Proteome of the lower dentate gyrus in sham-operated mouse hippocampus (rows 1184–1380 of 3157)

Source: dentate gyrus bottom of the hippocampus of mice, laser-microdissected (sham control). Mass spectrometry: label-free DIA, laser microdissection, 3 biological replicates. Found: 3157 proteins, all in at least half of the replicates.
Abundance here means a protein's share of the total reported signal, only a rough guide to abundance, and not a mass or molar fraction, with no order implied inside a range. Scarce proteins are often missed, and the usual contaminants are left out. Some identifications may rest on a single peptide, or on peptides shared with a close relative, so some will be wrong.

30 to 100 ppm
{"symbol": "Acaa2", "accession": "Q8BWT1", "name": "3-ketoacyl-CoA thiolase, mitochondrial"}
{"symbol": "Acadm", "accession": "P45952", "name": "Medium-chain specific acyl-CoA dehydrogenase, mitochondrial"}
{"symbol": "Acadsb", "accession": "Q9DBL1", "name": "Short/branched chain specific acyl-CoA dehydrogenase, mitochondrial"}
{"symbol": "Aco1", "accession": "P28271", "name": "Cytoplasmic aconitate hydratase"}
{"symbol": "Agap1", "accession": "Q8BXK8", "name": "Arf-GAP with GTPase, ANK repeat and PH domain-containing protein 1"}
{"symbol": "Ajm1", "accession": "A2AJA9", "name": "Apical junction component 1 homolog"}
{"symbol": "Ak4", "accession": "Q9WUR9", "name": "Adenylate kinase 4, mitochondrial"}
{"symbol": "Akap7", "accession": "O55074", "name": "A-kinase anchor protein 7 isoform alpha"}
{"symbol": "Aldh1a1", "accession": "P24549", "name": "Aldehyde dehydrogenase 1A1"}
{"symbol": "Aldh1b1", "accession": "Q9CZS1", "name": "Aldehyde dehydrogenase X, mitochondrial"}
{"symbol": "Ank3", "accession": "G5E8K5", "name": "Ankyrin-3"}
{"symbol": "Ap3d1", "accession": "O54774", "name": "AP-3 complex subunit delta-1"}
{"symbol": "Arcn1", "accession": "Q5XJY5", "name": "Coatomer subunit delta"}
{"symbol": "Armc10", "accession": "Q9D0L7", "name": "Armadillo repeat-containing protein 10"}
{"symbol": "Atl1", "accession": "Q8BH66", "name": "Atlastin-1"}
{"symbol": "Bag6", "accession": "Q9Z1R2", "name": "Large proline-rich protein BAG6"}
{"symbol": "Bles03", "accession": "Q8VD62", "name": "UPF0696 protein C11orf68 homolog"}
{"symbol": "Blvra", "accession": "Q9CY64", "name": "Biliverdin reductase A"}
{"symbol": "Brca2", "accession": "P97929", "name": "Breast cancer type 2 susceptibility protein homolog"}
{"symbol": "Bri3bp", "accession": "Q8BXV2", "name": "BRI3-binding protein"}
{"symbol": "C1qbp", "accession": "O35658", "name": "Complement component 1 Q subcomponent-binding protein, mitochondrial"}
{"symbol": "Cacnb4", "accession": "Q8R0S4", "name": "Voltage-dependent L-type calcium channel subunit beta-4"}
{"symbol": "Cask", "accession": "O70589", "name": "Peripheral plasma membrane protein CASK"}
{"symbol": "Cbr3", "accession": "Q8K354", "name": "Carbonyl reductase [NADPH] 3"}
{"symbol": "Celf4", "accession": "Q7TSY6", "name": "CUGBP Elav-like family member 4"}
{"symbol": "Chd4", "accession": "Q6PDQ2", "name": "Chromodomain-helicase-DNA-binding protein 4"}
{"symbol": "Chmp4b", "accession": "Q9D8B3", "name": "Charged multivesicular body protein 4b"}
{"symbol": "Cmpk2", "accession": "Q3U5Q7", "name": "UMP-CMP kinase 2, mitochondrial"}
{"symbol": "Cnpy2", "accession": "Q9QXT0", "name": "Protein canopy homolog 2"}
{"symbol": "Cops4", "accession": "O88544", "name": "COP9 signalosome complex subunit 4"}
{"symbol": "Coro7", "accession": "Q9D2V7", "name": "Coronin-7"}
{"symbol": "Cpe", "accession": "Q00493", "name": "Carboxypeptidase E"}
{"symbol": "Crk", "accession": "Q64010", "name": "Adapter molecule crk"}
{"symbol": "Cryl1", "accession": "Q99KP3", "name": "Lambda-crystallin homolog"}
{"symbol": "Cryz", "accession": "P47199", "name": "Quinone oxidoreductase"}
{"symbol": "Cse1l", "accession": "Q9ERK4", "name": "Exportin-2"}
{"symbol": "Csrp1", "accession": "P97315", "name": "Cysteine and glycine-rich protein 1"}
{"symbol": "Ctnnb1", "accession": "Q02248", "name": "Catenin beta-1"}
{"symbol": "Cul3", "accession": "Q9JLV5", "name": "Cullin-3"}
{"symbol": "Cul5", "accession": "Q9D5V5", "name": "Cullin-5"}
{"symbol": "Cygb", "accession": "Q9CX80", "name": "Cytoglobin"}
{"symbol": "Cyrib", "accession": "Q921M7", "name": "CYFIP-related Rac1 interactor B"}
{"symbol": "Dbi", "accession": "P31786", "name": "Acyl-CoA-binding protein"}
{"symbol": "Dbt", "accession": "P53395", "name": "Lipoamide acyltransferase component of branched-chain alpha-keto acid dehydrogenase complex, mitochondrial"}
{"symbol": "Ddi2", "accession": "A2ADY9", "name": "Protein DDI1 homolog 2"}
{"symbol": "Ddx42", "accession": "Q810A7", "name": "ATP-dependent RNA helicase DDX42"}
{"symbol": "Dhrs1", "accession": "Q99L04", "name": "Dehydrogenase/reductase SDR family member 1"}
{"symbol": "Dhx15", "accession": "O35286", "name": "ATP-dependent RNA helicase DHX15"}
{"symbol": "Dkc1", "accession": "Q9ESX5", "name": "H/ACA ribonucleoprotein complex subunit DKC1"}
{"symbol": "Dnaja3", "accession": "Q99M87", "name": "DnaJ homolog subfamily A member 3, mitochondrial"}
{"symbol": "Dnajc6", "accession": "Q80TZ3", "name": "Auxilin"}
{"symbol": "Dock3", "accession": "Q8CIQ7", "name": "Dedicator of cytokinesis protein 3"}
{"symbol": "Dpp3", "accession": "Q99KK7", "name": "Dipeptidyl peptidase 3"}
{"symbol": "Dstn", "accession": "Q9R0P5", "name": "Destrin"}
{"symbol": "Dtna", "accession": "Q9D2N4", "name": "Dystrobrevin alpha"}
{"symbol": "Dync1li1", "accession": "Q8R1Q8", "name": "Cytoplasmic dynein 1 light intermediate chain 1"}
{"symbol": "Dynlt3", "accession": "P56387", "name": "Dynein light chain Tctex-type 3"}
{"symbol": "Edc4", "accession": "Q3UJB9", "name": "Enhancer of mRNA-decapping protein 4"}
{"symbol": "Eftud2", "accession": "O08810", "name": "116 kDa U5 small nuclear ribonucleoprotein component"}
{"symbol": "Eif3b", "accession": "Q8JZQ9", "name": "Eukaryotic translation initiation factor 3 subunit B"}
{"symbol": "Eif3c", "accession": "Q8R1B4", "name": "Eukaryotic translation initiation factor 3 subunit C"}
{"symbol": "Eif3d", "accession": "O70194", "name": "Eukaryotic translation initiation factor 3 subunit D"}
{"symbol": "Eif3g", "accession": "Q9Z1D1", "name": "Eukaryotic translation initiation factor 3 subunit G"}
{"symbol": "Eif3i", "accession": "Q9QZD9", "name": "Eukaryotic translation initiation factor 3 subunit I"}
{"symbol": "Eif4g1", "accession": "Q6NZJ6", "name": "Eukaryotic translation initiation factor 4 gamma 1"}
{"symbol": "Emc1", "accession": "Q8C7X2", "name": "ER membrane protein complex subunit 1"}
{"symbol": "Eprs1", "accession": "Q8CGC7", "name": "Bifunctional glutamate/proline--tRNA ligase"}
{"symbol": "Erc2", "accession": "Q6PH08", "name": "ERC protein 2"}
{"symbol": "Ergic1", "accession": "Q9DC16", "name": "Endoplasmic reticulum-Golgi intermediate compartment protein 1"}
{"symbol": "Eri3", "accession": "Q8C460", "name": "ERI1 exoribonuclease 3"}
{"symbol": "Ermp1", "accession": "Q3UVK0", "name": "Endoplasmic reticulum metallopeptidase 1"}
{"symbol": "FAM120A", "accession": "Q6A0A9", "name": "Constitutive coactivator of PPAR-gamma-like protein 1"}
{"symbol": "Fam98b", "accession": "Q80VD1", "name": "Protein FAM98B"}
{"symbol": "Farsa", "accession": "Q8C0C7", "name": "Phenylalanine--tRNA ligase alpha subunit"}
{"symbol": "Fkbp5", "accession": "Q64378", "name": "Peptidyl-prolyl cis-trans isomerase FKBP5"}
{"symbol": "G3bp2", "accession": "P97379", "name": "Ras GTPase-activating protein-binding protein 2"}
{"symbol": "Gabbr2", "accession": "Q80T41", "name": "Gamma-aminobutyric acid type B receptor subunit 2"}
{"symbol": "Gad1", "accession": "P48318", "name": "Glutamate decarboxylase 1"}
{"symbol": "Gnb5", "accession": "P62881", "name": "Guanine nucleotide-binding protein subunit beta-5"}
{"symbol": "Gpc1", "accession": "Q9QZF2", "name": "Glypican-1"}
{"symbol": "Gpm6b", "accession": "P35803", "name": "Neuronal membrane glycoprotein M6-b"}
{"symbol": "Grm3", "accession": "Q9QYS2", "name": "Metabotropic glutamate receptor 3"}
{"symbol": "Gsr", "accession": "P47791", "name": "Glutathione reductase, mitochondrial"}
{"symbol": "H1-1", "accession": "P43275", "name": "Histone H1.1"}
{"symbol": "Hacd3", "accession": "Q8K2C9", "name": "Very-long-chain (3R)-3-hydroxyacyl-CoA dehydratase 3"}
{"symbol": "Hexa", "accession": "P29416", "name": "Beta-hexosaminidase subunit alpha"}
{"symbol": "Hint2", "accession": "Q9D0S9", "name": "Adenosine 5'-monophosphoramidase HINT2"}
{"symbol": "Hnrnpf", "accession": "Q9Z2X1", "name": "Heterogeneous nuclear ribonucleoprotein F"}
{"symbol": "Homer1", "accession": "Q9Z2Y3", "name": "Homer protein homolog 1"}
{"symbol": "Hopx", "accession": "Q8R1H0", "name": "Homeodomain-only protein"}
{"symbol": "Hsd17b12", "accession": "O70503", "name": "Very-long-chain 3-oxoacyl-CoA reductase"}
{"symbol": "Idh1", "accession": "O88844", "name": "Isocitrate dehydrogenase [NADP] cytoplasmic"}
{"symbol": "Impdh2", "accession": "P24547", "name": "Inosine-5'-monophosphate dehydrogenase 2"}
{"symbol": "Ipo7", "accession": "Q9EPL8", "name": "Importin-7"}
{"symbol": "Iqgap2", "accession": "Q3UQ44", "name": "Ras GTPase-activating-like protein IQGAP2"}
{"symbol": "Isyna1", "accession": "Q9JHU9", "name": "Inositol-3-phosphate synthase 1"}
{"symbol": "Jam3", "accession": "Q9D8B7", "name": "Junctional adhesion molecule C"}
{"symbol": "Kcnip1", "accession": "Q9JJ57", "name": "A-type potassium channel modulatory protein KCNIP1"}
{"symbol": "Kpna4", "accession": "O35343", "name": "Importin subunit alpha-3"}
{"symbol": "Lancl1", "accession": "O89112", "name": "Glutathione S-transferase LANCL1"}
{"symbol": "Lasp1", "accession": "Q61792", "name": "LIM and SH3 domain protein 1"}
{"symbol": "Lrpprc", "accession": "Q6PB66", "name": "Leucine-rich PPR motif-containing protein, mitochondrial"}
{"symbol": "Lsm8", "accession": "Q6ZWM4", "name": "U6 snRNA-associated Sm-like protein LSm8"}
{"symbol": "Magoh", "accession": "P61327", "name": "Protein mago nashi homolog"}
{"symbol": "Maoa", "accession": "Q64133", "name": "Amine oxidase [flavin-containing] A"}
{"symbol": "Map1s", "accession": "Q8C052", "name": "Microtubule-associated protein 1S"}
{"symbol": "Mbnl1", "accession": "Q9JKP5", "name": "Muscleblind-like protein 1"}
{"symbol": "Mecr", "accession": "Q9DCS3", "name": "Enoyl-[acyl-carrier-protein] reductase, mitochondrial"}
{"symbol": "Mfsd4a", "accession": "Q6PDC8", "name": "Major facilitator superfamily domain-containing protein 4A"}
{"symbol": "Mien1", "accession": "Q9CQ86", "name": "Migration and invasion enhancer 1"}
{"symbol": "Mpst", "accession": "Q99J99", "name": "3-mercaptopyruvate sulfurtransferase"}
{"symbol": "Mtdh", "accession": "Q80WJ7", "name": "Protein LYRIC"}
{"symbol": "Mtfp1", "accession": "Q9CRB8", "name": "Mitochondrial fission process protein 1"}
{"symbol": "Myo18a", "accession": "Q9JMH9", "name": "Unconventional myosin-XVIIIa"}
{"symbol": "Naca", "accession": "P70670", "name": "Nascent polypeptide-associated complex subunit alpha, muscle-specific form"}
{"symbol": "Nat14", "accession": "Q8BVG8", "name": "Probable N-acetyltransferase 14"}
{"symbol": "Naxe", "accession": "Q8K4Z3", "name": "NAD(P)H-hydrate epimerase"}
{"symbol": "Ncald", "accession": "Q91X97", "name": "Neurocalcin-delta"}
{"symbol": "Nceh1", "accession": "Q8BLF1", "name": "Neutral cholesterol ester hydrolase 1"}
{"symbol": "Ncoa5", "accession": "Q91W39", "name": "Nuclear receptor coactivator 5"}
{"symbol": "Ndrg4", "accession": "Q8BTG7", "name": "Protein NDRG4"}
{"symbol": "Ndufa7", "accession": "Q9Z1P6", "name": "NADH dehydrogenase [ubiquinone] 1 alpha subcomplex subunit 7"}
{"symbol": "Ndufb1", "accession": "P0DN34", "name": "NADH dehydrogenase [ubiquinone] 1 beta subcomplex subunit 1"}
{"symbol": "Ndufb4", "accession": "Q9CQC7", "name": "NADH dehydrogenase [ubiquinone] 1 beta subcomplex subunit 4"}
{"symbol": "Ndufb6", "accession": "Q3UIU2", "name": "NADH dehydrogenase [ubiquinone] 1 beta subcomplex subunit 6"}
{"symbol": "Ndufs6", "accession": "P52503", "name": "NADH dehydrogenase [ubiquinone] iron-sulfur protein 6, mitochondrial"}
{"symbol": "Nif3l1", "accession": "Q9EQ80", "name": "NIF3-like protein 1"}
{"symbol": "Nit1", "accession": "Q8VDK1", "name": "Deaminated glutathione amidase"}
{"symbol": "Nos1", "accession": "Q9Z0J4", "name": "Nitric oxide synthase 1"}
{"symbol": "Nrxn3", "accession": "Q6P9K9", "name": "Neurexin-3"}
{"symbol": "Osbpl1a", "accession": "Q91XL9", "name": "Oxysterol-binding protein-related protein 1"}
{"symbol": "Pafah1b1", "accession": "P63005", "name": "Platelet-activating factor acetylhydrolase IB subunit beta"}
{"symbol": "Pak2", "accession": "Q8CIN4", "name": "Serine/threonine-protein kinase PAK 2"}
{"symbol": "Pcsk1n", "accession": "Q9QXV0", "name": "ProSAAS"}
{"symbol": "Pdia6", "accession": "Q922R8", "name": "Protein disulfide-isomerase A6"}
{"symbol": "Pdk3", "accession": "Q922H2", "name": "[Pyruvate dehydrogenase (acetyl-transferring)] kinase isozyme 3, mitochondrial"}
{"symbol": "Pip4k2c", "accession": "Q91XU3", "name": "Phosphatidylinositol 5-phosphate 4-kinase type-2 gamma"}
{"symbol": "Pitpnb", "accession": "P53811", "name": "Phosphatidylinositol transfer protein beta isoform"}
{"symbol": "Pitpnm1", "accession": "O35954", "name": "Membrane-associated phosphatidylinositol transfer protein 1"}
{"symbol": "Pnp", "accession": "P23492", "name": "Purine nucleoside phosphorylase"}
{"symbol": "Ppfia2", "accession": "Q8BSS9", "name": "Liprin-alpha-2"}
{"symbol": "Ppm1h", "accession": "Q3UYC0", "name": "Protein phosphatase 1H"}
{"symbol": "Ppp2r5e", "accession": "Q61151", "name": "Serine/threonine-protein phosphatase 2A 56 kDa regulatory subunit epsilon isoform"}
{"symbol": "Prkar1a", "accession": "Q9DBC7", "name": "cAMP-dependent protein kinase type I-alpha regulatory subunit"}
{"symbol": "Prkca", "accession": "P20444", "name": "Protein kinase C alpha type"}
{"symbol": "Prpf19", "accession": "Q99KP6", "name": "Pre-mRNA-processing factor 19"}
{"symbol": "Psmc6", "accession": "P62334", "name": "26S proteasome regulatory subunit 10B"}
{"symbol": "Psmd1", "accession": "Q3TXS7", "name": "26S proteasome non-ATPase regulatory subunit 1"}
{"symbol": "Ptgds", "accession": "O09114", "name": "Prostaglandin-H2 D-isomerase"}
{"symbol": "Rab3gap2", "accession": "Q8BMG7", "name": "Rab3 GTPase-activating protein non-catalytic subunit"}
{"symbol": "Rab4b", "accession": "Q91ZR1", "name": "Ras-related protein Rab-4B"}
{"symbol": "Rab5c", "accession": "P35278", "name": "Ras-related protein Rab-5C"}
{"symbol": "Raly", "accession": "Q64012", "name": "RNA-binding protein Raly"}
{"symbol": "Rapgef4", "accession": "Q9EQZ6", "name": "Rap guanine nucleotide exchange factor 4"}
{"symbol": "Rbm8a", "accession": "Q9CWZ3", "name": "RNA-binding protein 8A"}
{"symbol": "Rdh14", "accession": "Q9ERI6", "name": "Retinol dehydrogenase 14"}
{"symbol": "Rdx", "accession": "P26043", "name": "Radixin"}
{"symbol": "Rock2", "accession": "P70336", "name": "Rho-associated protein kinase 2"}
{"symbol": "Rpl12", "accession": "P35979", "name": "Large ribosomal subunit protein uL11"}
{"symbol": "Rpl18a", "accession": "P62717", "name": "Large ribosomal subunit protein eL20"}
{"symbol": "Rpl38", "accession": "Q9JJI8", "name": "Large ribosomal subunit protein eL38"}
{"symbol": "Rpn2", "accession": "Q9DBG6", "name": "Dolichyl-diphosphooligosaccharide--protein glycosyltransferase subunit 2"}
{"symbol": "Rps7", "accession": "P62082", "name": "Small ribosomal subunit protein eS7"}
{"symbol": "Sap18", "accession": "O55128", "name": "Histone deacetylase complex subunit SAP18"}
{"symbol": "Selenom", "accession": "Q8VHC3", "name": "Selenoprotein M"}
{"symbol": "Sf3b1", "accession": "Q99NB9", "name": "Splicing factor 3B subunit 1"}
{"symbol": "Shmt2", "accession": "Q9CZN7", "name": "Serine hydroxymethyltransferase, mitochondrial"}
{"symbol": "Slc4a10", "accession": "Q5DTL9", "name": "Sodium-driven chloride bicarbonate exchanger"}
{"symbol": "Smarcc2", "accession": "Q6PDG5", "name": "SWI/SNF complex subunit SMARCC2"}
{"symbol": "Snca", "accession": "O55042", "name": "Alpha-synuclein"}
{"symbol": "Srr", "accession": "Q9QZX7", "name": "Serine racemase"}
{"symbol": "Ssr1", "accession": "Q9CY50", "name": "Translocon-associated protein subunit alpha"}
{"symbol": "Stoml2", "accession": "Q99JB2", "name": "Stomatin-like protein 2, mitochondrial"}
{"symbol": "Strn4", "accession": "P58404", "name": "Striatin-4"}
{"symbol": "Stt3b", "accession": "Q3TDQ1", "name": "Dolichyl-diphosphooligosaccharide--protein glycosyltransferase subunit STT3B"}
{"symbol": "Stx12", "accession": "Q9ER00", "name": "Syntaxin-12"}
{"symbol": "Stxbp5", "accession": "Q8K400", "name": "Syntaxin-binding protein 5"}
{"symbol": "Tbcb", "accession": "Q9D1E6", "name": "Tubulin-folding cofactor B"}
{"symbol": "Tbcc", "accession": "Q8VCN9", "name": "Tubulin-specific chaperone C"}
{"symbol": "Tcerg1", "accession": "Q8CGF7", "name": "Transcription elongation regulator 1"}
{"symbol": "Tmx2", "accession": "Q9D710", "name": "Thioredoxin-related transmembrane protein 2"}
{"symbol": "Tpm1", "accession": "P58771", "name": "Tropomyosin alpha-1 chain"}
{"symbol": "Tpp2", "accession": "Q64514", "name": "Tripeptidyl-peptidase 2"}
{"symbol": "Tpr", "accession": "F6ZDS4", "name": "Nucleoprotein TPR"}
{"symbol": "Trappc1", "accession": "Q5NCF2", "name": "Trafficking protein particle complex subunit 1"}
{"symbol": "Trim9", "accession": "Q8C7M3", "name": "E3 ubiquitin-protein ligase TRIM9"}
{"symbol": "Tsn", "accession": "Q62348", "name": "Translin"}
{"symbol": "Ube2o", "accession": "Q6ZPJ3", "name": "(E3-independent) E2 ubiquitin-conjugating enzyme UBE2O"}
{"symbol": "Ubl4a", "accession": "P21126", "name": "Ubiquitin-like protein 4A"}
{"symbol": "Unc13a", "accession": "Q4KUS2", "name": "Protein unc-13 homolog A"}
{"symbol": "Uso1", "accession": "Q9Z1Z0", "name": "General vesicular transport factor p115"}
{"symbol": "Usp46", "accession": "P62069", "name": "Ubiquitin carboxyl-terminal hydrolase 46"}
{"symbol": "Vps51", "accession": "Q3UVL4", "name": "Vacuolar protein sorting-associated protein 51 homolog"}
{"symbol": "Vps52", "accession": "Q8C754", "name": "Vacuolar protein sorting-associated protein 52 homolog"}
{"symbol": "Wipf3", "accession": "P0C7L0", "name": "WAS/WASL-interacting protein family member 3"}
{"symbol": "Yjefn3", "accession": "F6W8I0", "name": "YjeF N-terminal domain-containing protein 3"}
{"symbol": "Ykt6", "accession": "Q9CQW1", "name": "Synaptobrevin homolog YKT6"}